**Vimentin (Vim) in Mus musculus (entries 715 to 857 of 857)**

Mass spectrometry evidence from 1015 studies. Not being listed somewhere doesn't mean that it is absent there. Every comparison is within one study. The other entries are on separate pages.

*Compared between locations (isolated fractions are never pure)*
  crypt region (Paneth cell-enriched) vs smooth muscle [laser-capture microdissected regions of mouse small intestine]: 2.5x lower (n=3)
  villi vs crypts, both pair-fed [Mus musculus]: 1.7x lower (n=7)
  kidney vs liver, ZT4 [Mus musculus nuclear extract]: 1.6x higher (n=3)
  kidney vs liver, ZT7 [Mus musculus nuclear extract]: 1.6x higher (n=3)
  abscess vs cortex, 4 days post infection [Mus musculus]: 4.4x higher (n=3)
  abscess vs cortex, 10 days post infection [Mus musculus]: 7.6x higher (n=2)
  left atrium vs left ventricle [heart tissue of mice]: 2.9x higher (n=3)
  Lgr5-high cells vs Lgr5-low cells [Mus musculus]: 2.8x lower (n=12)
  liver vs brain [Mus musculus]: 1.5x lower (n=2)
  lung vs liver [Mus musculus membranes]: 53x higher (n=3)
  lung vs liver, ZT7 [Mus musculus nuclear extract]: 7.5x higher (n=3)
  lung vs liver, ZT10 [Mus musculus nuclear extract]: 22x higher (n=3)
  mesangial cells vs endothelial cells [Mus musculus]: 2.2x higher (n=5)
  sorted mast cells vs total peritoneal exudate cells [Mus musculus]: 3.7x higher (n=6)
  pDC vs cDC1 [Mus musculus]: 1.5x lower (n=4)
  podocytes vs endothelial cells [Mus musculus]: 9.8x higher (n=5)
  preCFU-E vs preMegE, both wild type [Mus musculus]: 2.2x lower (n=3)
  outer nuclear layer vs photoreceptor segments, in control mice [Mus musculus]: 5.4x higher (n=6)
  right atrium vs right ventricle [heart tissue of mice]: 2.4x higher (n=3)
  type IIb vs type I fibers [myosin-heavy-chain-immunolabeled, laser-microdissected skeletal muscle fibers from soleus and tibialis anterior of wild-type mice]: 1.9x lower (n=15)
  type IIx vs type I fibers [myosin-heavy-chain-immunolabeled, laser-microdissected skeletal muscle fibers from soleus and tibialis anterior of wild-type mice]: 2.3x lower (n=13)
  epithelial cell-enriched fraction vs whole jejunum tissue [Mus musculus]: 20x lower (n=9)
  exosomes vs parental cell lysate [Mus musculus T-cell blasts]: 3.5x lower (n=3)
  TIS vs parental cell lysate [Mus musculus T-cell blasts]: 3.5x lower (n=3)
  tendon vs central muscle [soleus muscle of mice, dissected into parts]: 4.7x higher (n=4)
  tendon vs muscle-tendon junction [soleus muscle of mice, dissected into parts]: 3.9x higher (n=4)
  thymus vs spleen [Mus musculus]: 18x lower (n=3)

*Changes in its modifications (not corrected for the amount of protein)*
  K139 ubiquitination (K-GG remnant) (P20152): high-fat diet-induced obesity vs lean chow diet [epididymal white adipose tissue of male C57BL/6J mice]: 1.9x higher (n=3)
  S144 phosphorylation (P20152): HBSS starvation (1 h) vs fed DMEM, in ULK1-re-expressing cells [ULK1/ULK2 double knockout mouse embryonic fibroblasts]: 1.5x higher (n=5)
  S144 phosphorylation (P20152): Fgfr2 lacking exon 18 overexpression vs GFP [mouse NMuMG mammary epithelial cells stably expressing the indicated construct]: 2.4x higher (n=4)
  S144 phosphorylation (P20152): Fgfr2 lacking exon 18 vs full-length Fgfr2 [mouse NMuMG mammary epithelial cells stably expressing the indicated construct]: 2x higher (n=4)
  S18 phosphorylation (P20152): Ybx1 shRNA knockdown vs non-targeting shRNA [mouse Ba/F3 pro-B cells expressing JAK2 V617F]: 1.7x higher (n=4)
  S205 phosphorylation (P20152): dexamethasone vs untreated, both insulin-stimulated [mouse 3T3-L1 adipocytes differentiated in culture]: 3x higher (n=4)
  S214 phosphorylation (P20152): dexamethasone vs untreated, both insulin-stimulated [mouse 3T3-L1 adipocytes differentiated in culture]: 2.1x higher (n=4)
  S214 phosphorylation (P20152): TNF vs untreated, both insulin-stimulated [mouse 3T3-L1 adipocytes differentiated in culture]: 1.6x higher (n=4)
  S214 phosphorylation (P20152): dexamethasone vs untreated, both unstimulated [mouse 3T3-L1 adipocytes differentiated in culture]: 2.3x higher (n=4)
  S214 phosphorylation (P20152): Fgfr2 lacking exon 18 overexpression vs GFP [mouse NMuMG mammary epithelial cells stably expressing the indicated construct]: 1.9x higher (n=4)
  S214 phosphorylation (P20152): Fgfr2 lacking exon 18 vs full-length Fgfr2 [mouse NMuMG mammary epithelial cells stably expressing the indicated construct]: 1.6x higher (n=4)
  S29 phosphorylation (P20152): dexamethasone vs untreated, both insulin-stimulated [mouse 3T3-L1 adipocytes differentiated in culture]: 2.7x higher (n=4)
  S29 phosphorylation (P20152): TNF vs untreated, both insulin-stimulated [mouse 3T3-L1 adipocytes differentiated in culture]: 1.7x higher (n=4)
  S29 phosphorylation (P20152): antimycin A vs untreated, both insulin-stimulated [mouse 3T3-L1 adipocytes differentiated in culture]: 5.3x higher (n=4)
  S29 phosphorylation (P20152): dexamethasone vs untreated, both unstimulated [mouse 3T3-L1 adipocytes differentiated in culture]: 2.6x higher (n=4)
  S29 phosphorylation (P20152): antimycin A vs untreated, both unstimulated [mouse 3T3-L1 adipocytes differentiated in culture]: 4.8x higher (n=4)
  S299 phosphorylation (P20152): dexamethasone vs untreated, both insulin-stimulated [mouse 3T3-L1 adipocytes differentiated in culture]: 2.4x higher (n=4)
  S299 phosphorylation (P20152): dexamethasone vs untreated, both unstimulated [mouse 3T3-L1 adipocytes differentiated in culture]: 2.2x higher (n=4)
  S325 phosphorylation (P20152): dexamethasone vs untreated, both unstimulated [mouse 3T3-L1 adipocytes differentiated in culture]: 1.9x higher (n=4)
  S325 phosphorylation (P20152): MEK inhibitor vs DMSO [mouse Ba/F3 pro-B cells expressing JAK2 V617F]: quantified only in MEK inhibitor (n=4)
  S339 phosphorylation (P20152): chronic insulin vs untreated, both insulin-stimulated [mouse 3T3-L1 adipocytes differentiated in culture]: 1.6x higher (n=4)
  S339 phosphorylation (P20152): JAK2 V617F vs wild-type JAK2, both untreated [mouse Ba/F3 pro-B cells expressing JAK2]: 1.7x lower (n=4)
  S339 phosphorylation (P20152): ruxolitinib and EPO vs EPO alone, wild-type JAK2 [mouse Ba/F3 pro-B cells expressing JAK2]: 1.6x lower (n=4)
  S34 phosphorylation (P20152): 32 °C vs 37 °C, both in 350 mOsm/l medium [quiescent primary lung fibroblasts from mice, grown to confluence in culture]: 1.4x lower (n=2)
  S39 phosphorylation (P20152): BCNU and auranofin (2 h) vs untreated, both stimulated with insulin [3T3-L1 adipocytes differentiated in culture from fibroblasts]: 1.9x lower (n=4)
  S39 phosphorylation (P20152): insulin stimulation vs no insulin, both untreated [3T3-L1 adipocytes differentiated in culture from fibroblasts]: 4x higher (n=4)
  S39 phosphorylation (P20152): insulin (100 nM, 10 min) vs no insulin, in control cells [mouse 3T3-L1 adipocytes differentiated in culture]: 4.2x higher (n=6)
  S39 phosphorylation (P20152): insulin (100 nM, 10 min) vs no insulin, in dexamethasone-treated cells [mouse 3T3-L1 adipocytes differentiated in culture]: 3.2x higher (n=4)
  S39 phosphorylation (P20152): insulin (100 nM, 10 min) vs no insulin, in TNF-treated cells [mouse 3T3-L1 adipocytes differentiated in culture]: 4.2x higher (n=4)
  S39 phosphorylation (P20152): insulin (100 nM, 10 min) vs no insulin, in MPQ-treated cells [mouse 3T3-L1 adipocytes differentiated in culture]: 7x higher (n=4)
  S39 phosphorylation (P20152): insulin (100 nM, 10 min) vs no insulin, in antimycin A-treated cells [mouse 3T3-L1 adipocytes differentiated in culture]: 4.1x higher (n=4)
  S39 phosphorylation (P20152): ruxolitinib and EPO vs EPO alone, wild-type JAK2 [mouse Ba/F3 pro-B cells expressing JAK2]: 3.3x lower (n=4)
  S39 phosphorylation (P20152): 9 µM SP600125 (24 h) vs vehicle [immortalised PER2::LUC mouse embryonic fibroblasts]: 2.3x lower (n=4)
  S39 phosphorylation (P20152): pilocarpine-induced status epilepticus vs mock treatment, both 24 h after, diazepam given to both [hippocampus of adult male C57BL/6N mice]: 1.5x higher (n=4)
  S39 phosphorylation (P20152): short stimulation vs unstimulated, Taok3 kinase-dead knock-in [FACS-sorted naive CD8+ T cells from spleen of mice]: 4.1x lower (n=3)
  S39 phosphorylation (P20152): Fgfr2 lacking exon 18 overexpression vs GFP [mouse NMuMG mammary epithelial cells stably expressing the indicated construct]: 4.3x higher (n=4)
  S39 phosphorylation (P20152): Fgfr2 lacking exon 18 vs full-length Fgfr2 [mouse NMuMG mammary epithelial cells stably expressing the indicated construct]: 2.5x higher (n=4)
  S409 phosphorylation (P20152): dexamethasone vs untreated, both unstimulated [mouse 3T3-L1 adipocytes differentiated in culture]: 1.6x higher (n=4)
  S412 phosphorylation (P20152): TNF vs untreated, both insulin-stimulated [mouse 3T3-L1 adipocytes differentiated in culture]: 1.6x higher (n=4)
  S412 phosphorylation (P20152): TNF vs untreated, both unstimulated [mouse 3T3-L1 adipocytes differentiated in culture]: 1.6x higher (n=4)
  S412 phosphorylation (P20152): 32 °C vs 37 °C, both in 350 mOsm/l medium [quiescent primary lung fibroblasts from mice, grown to confluence in culture]: 1.9x lower (n=2)
  S419 phosphorylation (P20152): Dp1Tyb (three Dyrk1a copies) vs Dp1Tyb with Dyrk1a reduced to two copies [embryonic hearts of E13.5 mice]: 1.7x higher (n=5)
  S42 phosphorylation (P20152): day 3 vs day 1 after plating, wild-type Erk1 [mouse NIH3T3 cell clones stably expressing human Erk1]: 4.7x lower (n=3)
  S42 phosphorylation (P20152): Fgfr2 lacking exon 18 overexpression vs GFP [mouse NMuMG mammary epithelial cells stably expressing the indicated construct]: 2.1x higher (n=4)
  S42 phosphorylation (P20152): Fgfr2 lacking exon 18 vs full-length Fgfr2 [mouse NMuMG mammary epithelial cells stably expressing the indicated construct]: 1.6x higher (n=4)
  S420 phosphorylation (P20152): insulin stimulation vs no insulin, both untreated [3T3-L1 adipocytes differentiated in culture from fibroblasts]: 2.2x lower (n=4)
  S420 phosphorylation (P20152): dexamethasone vs untreated, both insulin-stimulated [mouse 3T3-L1 adipocytes differentiated in culture]: 2.1x higher (n=4)
  S420 phosphorylation (P20152): TNF vs untreated, both insulin-stimulated [mouse 3T3-L1 adipocytes differentiated in culture]: 1.9x higher (n=4)
  S420 phosphorylation (P20152): dexamethasone vs untreated, both unstimulated [mouse 3T3-L1 adipocytes differentiated in culture]: 2.6x higher (n=4)
  S420 phosphorylation (P20152): TNF vs untreated, both unstimulated [mouse 3T3-L1 adipocytes differentiated in culture]: 2.2x higher (n=4)
  S420 phosphorylation (P20152): human ULK1 re-expression vs vector control, both starved in HBSS [ULK1/ULK2 double knockout mouse embryonic fibroblasts]: 2.2x higher (n=5)
  S420 phosphorylation (P20152): Dp1Tyb (three Dyrk1a copies) vs Dp1Tyb with Dyrk1a reduced to two copies [embryonic hearts of E13.5 mice]: 1.5x higher (n=5)
  S430 phosphorylation (P20152): insulin stimulation vs no insulin, both untreated [3T3-L1 adipocytes differentiated in culture from fibroblasts]: 2x lower (n=4)
  S430 phosphorylation (P20152): TNF vs untreated, both insulin-stimulated [mouse 3T3-L1 adipocytes differentiated in culture]: 2.5x higher (n=4)
  S430 phosphorylation (P20152): dexamethasone vs untreated, both unstimulated [mouse 3T3-L1 adipocytes differentiated in culture]: 1.7x higher (n=4)
  S430 phosphorylation (P20152): TNF vs untreated, both unstimulated [mouse 3T3-L1 adipocytes differentiated in culture]: 2.4x higher (n=4)
  S430 phosphorylation (P20152): 72 h of epiblast-like cell induction vs untreated [mouse embryonic stem cells (E14TG2a) differentiated towards epiblast-like cells]: quantified only in 0 min (n=4)
  S438 phosphorylation (P20152): dexamethasone vs untreated, both insulin-stimulated [mouse 3T3-L1 adipocytes differentiated in culture]: 1.8x higher (n=4)
  S438 phosphorylation (P20152): dexamethasone vs untreated, both unstimulated [mouse 3T3-L1 adipocytes differentiated in culture]: 2.4x higher (n=4)
  S438 phosphorylation (P20152): antimycin A vs untreated, both unstimulated [mouse 3T3-L1 adipocytes differentiated in culture]: 1.9x higher (n=4)
  S438 phosphorylation (P20152): Dp1Tyb (three Dyrk1a copies) vs Dp1Tyb with Dyrk1a reduced to two copies [embryonic hearts of E13.5 mice]: 1.5x higher (n=5)
  S438 phosphorylation (P20152): Fgfr2 lacking exon 18 overexpression vs GFP [mouse NMuMG mammary epithelial cells stably expressing the indicated construct]: 1.9x higher (n=4)
  S438 phosphorylation (P20152): Fgfr2 lacking exon 18 vs full-length Fgfr2 [mouse NMuMG mammary epithelial cells stably expressing the indicated construct]: 1.7x higher (n=4)
  S459 phosphorylation (P20152): TNF vs untreated, both insulin-stimulated [mouse 3T3-L1 adipocytes differentiated in culture]: 1.8x higher (n=4)
  S459 phosphorylation (P20152): HBSS starvation (1 h) vs fed DMEM, in ULK1-re-expressing cells [ULK1/ULK2 double knockout mouse embryonic fibroblasts]: 2x lower (n=5)
  S459 phosphorylation (P20152): human ULK1 re-expression vs vector control, both starved in HBSS [ULK1/ULK2 double knockout mouse embryonic fibroblasts]: 2.9x higher (n=5)
  S459 phosphorylation (P20152): 72 h of epiblast-like cell induction vs untreated [mouse embryonic stem cells (E14TG2a) differentiated towards epiblast-like cells]: 5.3x lower (n=4)
  S459 phosphorylation (P20152): pilocarpine-induced status epilepticus vs mock treatment, both 24 h after, diazepam given to both [hippocampus of adult male C57BL/6N mice]: 1.3x higher (n=4)
  S459 phosphorylation (P20152): day 3 vs day 1 after plating, wild-type Erk1 [mouse NIH3T3 cell clones stably expressing human Erk1]: 6x lower (n=3)
  S459 phosphorylation (P20152): day 3 vs day 1 after plating, Erk1 R84H [mouse NIH3T3 cell clones stably expressing human Erk1]: 1.9x lower (n=3)
  S459 phosphorylation (P20152): Fgfr2 lacking exon 18 overexpression vs GFP [mouse NMuMG mammary epithelial cells stably expressing the indicated construct]: 1.7x higher (n=4)
  S459 phosphorylation (P20152): Fgfr2 lacking exon 18 vs full-length Fgfr2 [mouse NMuMG mammary epithelial cells stably expressing the indicated construct]: 1.5x higher (n=4)
  S47 phosphorylation (P20152): Fgfr2 lacking exon 18 overexpression vs GFP [mouse NMuMG mammary epithelial cells stably expressing the indicated construct]: 2.9x higher (n=4)
  S5 phosphorylation (P20152): ruxolitinib and EPO vs EPO alone, wild-type JAK2 [mouse Ba/F3 pro-B cells expressing JAK2]: 1.8x lower (n=4)
  S51 phosphorylation (P20152): JAK2 V617F vs wild-type JAK2, both untreated [mouse Ba/F3 pro-B cells expressing JAK2]: quantified only in V617F untreated (n=4)
  S51 phosphorylation (P20152): EPO vs untreated, wild-type JAK2 [mouse Ba/F3 pro-B cells expressing JAK2]: quantified only in WT EPO (n=4)
  S51 phosphorylation (P20152): Ybx1 shRNA knockdown vs non-targeting shRNA [mouse Ba/F3 pro-B cells expressing JAK2 V617F]: 2.5x higher (n=4)
  S51 phosphorylation (P20152): 72 h of epiblast-like cell induction vs untreated [mouse embryonic stem cells (E14TG2a) differentiated towards epiblast-like cells]: 4.2x lower (n=4)
  S55 phosphorylation (P20152): human ULK1 re-expression vs vector control, both starved in HBSS [ULK1/ULK2 double knockout mouse embryonic fibroblasts]: 3.7x higher (n=5)
  S55 phosphorylation (P20152): etoposide (0.5 µM, 4 h) vs untreated [mouse embryonic stem cells grown in SILAC medium]: 2x lower (n=2)
  S55 phosphorylation (P20152): pilocarpine-induced status epilepticus vs mock treatment, both 24 h after, diazepam given to both [hippocampus of adult male C57BL/6N mice]: 1.5x higher (n=4)
  S55 phosphorylation (P20152): p38a deletion (4-hydroxytamoxifen) vs ethanol vehicle [mouse mammary tumour cells with a conditional p38a (Mapk14) allele, SILAC-labelled cultures, phosphopeptide-enriched]: 2.2x higher (n=7)
  S56 phosphorylation (P20152): TNF vs untreated, both insulin-stimulated [mouse 3T3-L1 adipocytes differentiated in culture]: 1.9x higher (n=4)
  S56 phosphorylation (P20152): TNF vs untreated, both unstimulated [mouse 3T3-L1 adipocytes differentiated in culture]: 1.9x higher (n=4)
  S56 phosphorylation (P20152): HBSS starvation (1 h) vs fed DMEM, in ULK1-re-expressing cells [ULK1/ULK2 double knockout mouse embryonic fibroblasts]: 1.5x higher (n=5)
  S56 phosphorylation (P20152): 72 h of epiblast-like cell induction vs untreated [mouse embryonic stem cells (E14TG2a) differentiated towards epiblast-like cells]: 7.1x lower (n=4)
  S56 phosphorylation (P20152): etoposide (0.5 µM, 4 h) vs untreated [mouse embryonic stem cells grown in SILAC medium]: 1.7x lower (n=2)
  S56 phosphorylation (P20152): pilocarpine-induced status epilepticus vs mock treatment, both 24 h after, diazepam given to both [hippocampus of adult male C57BL/6N mice]: 2.6x higher (n=4)
  S56 phosphorylation (P20152): 450 mOsm/l medium vs 350 mOsm/l control, both at 37 °C [quiescent primary lung fibroblasts from mice, grown to confluence in culture]: 1.6x lower (n=2)
  S56 phosphorylation (P20152): p38a deletion (4-hydroxytamoxifen) vs ethanol vehicle [mouse mammary tumour cells with a conditional p38a (Mapk14) allele, SILAC-labelled cultures, phosphopeptide-enriched]: 2x higher (n=7)
  S7 phosphorylation (P20152): 30 min of epiblast-like cell induction vs untreated [mouse embryonic stem cells (E14TG2a) differentiated towards epiblast-like cells]: quantified only in 30 min (n=4)
  S72 phosphorylation (P20152): dexamethasone vs untreated, both unstimulated [mouse 3T3-L1 adipocytes differentiated in culture]: 3.7x higher (n=4)
  S72 phosphorylation (P20152): day 3 vs day 1 after plating, Erk1 R84S [mouse NIH3T3 cell clones stably expressing human Erk1]: 14x higher (n=3)
  S73 phosphorylation (P20152): dexamethasone vs untreated, both insulin-stimulated [mouse 3T3-L1 adipocytes differentiated in culture]: 3x higher (n=4)
  S73 phosphorylation (P20152): dexamethasone vs untreated, both unstimulated [mouse 3T3-L1 adipocytes differentiated in culture]: 3.4x higher (n=4)
  S73 phosphorylation (P20152): pilocarpine-induced status epilepticus vs mock treatment, both 4 h after, diazepam given to both [hippocampus of adult male C57BL/6N mice]: 1.4x higher (n=4)
  S73 phosphorylation (P20152): pilocarpine-induced status epilepticus vs mock treatment, both 24 h after, diazepam given to both [hippocampus of adult male C57BL/6N mice]: 1.4x higher (n=4)
  S73 phosphorylation (P20152): day 3 vs day 1 after plating, Erk1 R84H [mouse NIH3T3 cell clones stably expressing human Erk1]: 2.4x higher (n=3)
  S73 phosphorylation (P20152): day 3 vs day 1 after plating, Erk1 R84S [mouse NIH3T3 cell clones stably expressing human Erk1]: 2x higher (n=3)
  S83 phosphorylation (P20152): human ULK1 re-expression vs vector control, both starved in HBSS [ULK1/ULK2 double knockout mouse embryonic fibroblasts]: 3x higher (n=5)
  T20 phosphorylation (P20152): BCNU and auranofin (2 h) vs untreated, both without insulin [3T3-L1 adipocytes differentiated in culture from fibroblasts]: 3.3x lower (n=4)
  T202 phosphorylation (P20152): dexamethasone vs untreated, both insulin-stimulated [mouse 3T3-L1 adipocytes differentiated in culture]: 2.9x higher (n=4)
  T202 phosphorylation (P20152): dexamethasone vs untreated, both unstimulated [mouse 3T3-L1 adipocytes differentiated in culture]: 2.8x higher (n=4)
  T458 phosphorylation (P20152): day 3 vs day 1 after plating, wild-type Erk1 [mouse NIH3T3 cell clones stably expressing human Erk1]: 2.7x lower (n=3)
  T48 phosphorylation (P20152): antimycin A vs untreated, both unstimulated [mouse 3T3-L1 adipocytes differentiated in culture]: 3.3x higher (n=4)
  Y11 phosphorylation (P20152): insulin (100 nM, 10 min) vs no insulin, in control cells [mouse 3T3-L1 adipocytes differentiated in culture]: 7.8x higher (n=6)
  Y117 phosphorylation (P20152): chronic insulin vs untreated, both insulin-stimulated [mouse 3T3-L1 adipocytes differentiated in culture]: 3.2x higher (n=4)
  Y117 phosphorylation (P20152): Fgfr2 lacking exon 18 overexpression vs GFP [mouse NMuMG mammary epithelial cells stably expressing the indicated construct]: quantified only in Fgfr2-dE18 (n=4)
  Y117 phosphorylation (P20152): Fgfr2 lacking exon 18 vs full-length Fgfr2 [mouse NMuMG mammary epithelial cells stably expressing the indicated construct]: 2.1x higher (n=4)
  Y117 phosphorylation (P20152): Fgfr2 lacking exon 18 fused to Bicc1 vs full-length Fgfr2 fused to Bicc1 [mouse NMuMG mammary epithelial cells stably expressing the indicated construct]: 2.1x higher (n=3)
  Y276 phosphotyrosine (P20152): Fgfr2 lacking exon 18 vs full-length Fgfr2 [mouse NMuMG mammary epithelial cells stably expressing the indicated construct]: 1.9x lower (n=3)
  Y38 phosphorylation (P20152): full-length Fgfr2 overexpression vs GFP [mouse NMuMG mammary epithelial cells stably expressing the indicated construct]: quantified only in Fgfr2-FL (n=4)
  Y38 phosphorylation (P20152): Fgfr2 lacking exon 18 overexpression vs GFP [mouse NMuMG mammary epithelial cells stably expressing the indicated construct]: quantified only in Fgfr2-dE18 (n=4)
  Y38 phosphorylation (P20152): Fgfr2 lacking exon 18 vs full-length Fgfr2 [mouse NMuMG mammary epithelial cells stably expressing the indicated construct]: 1.6x higher (n=4)
  Y383 phosphotyrosine (P20152): Fgfr2 lacking exon 18 vs full-length Fgfr2 [mouse NMuMG mammary epithelial cells stably expressing the indicated construct]: 2.3x higher (n=3)
  Y53 phosphorylation (P20152): dexamethasone vs untreated, both insulin-stimulated [mouse 3T3-L1 adipocytes differentiated in culture]: 2.1x lower (n=4)